**Putative centromere/microtubule binding protein cbf5 (C4B63_43g125) in Trypanosoma cruzi [A0A2V2V5E4]**

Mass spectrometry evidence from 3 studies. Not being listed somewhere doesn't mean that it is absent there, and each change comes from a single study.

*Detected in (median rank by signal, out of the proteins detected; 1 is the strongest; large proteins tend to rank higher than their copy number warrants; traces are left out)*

- cultured cells [no. 830 of 3200 (1 study)]
- cultured cells (Trypanosoma cruzi with Rattus norvegicus) [no. 890 of 3100 (1 study)]
- trypomastigotes [no. 1300 of 2300 (1 study)]

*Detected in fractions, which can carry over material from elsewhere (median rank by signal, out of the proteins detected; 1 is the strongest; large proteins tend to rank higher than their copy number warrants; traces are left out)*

- cultured cells, soluble fraction [no. 310 of 2000 (1 study)]

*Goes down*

- Trypanosoma cruzi Sylvio X10 metacyclic trypomastigotes purified from culture vs Trypanosoma cruzi Sylvio X10 epimastigotes from axenic culture | metacyclic trypomastigotes vs epimastigotes | 1.6x (n=4)
- Trypanosoma cruzi Sylvio X10 cell culture-derived trypomastigotes from infected H9-C2 cardiomyocyte cultures vs Trypanosoma cruzi Sylvio X10 epimastigotes from axenic culture | cell-derived trypomastigotes vs epimastigotes | 1.5x (n=4)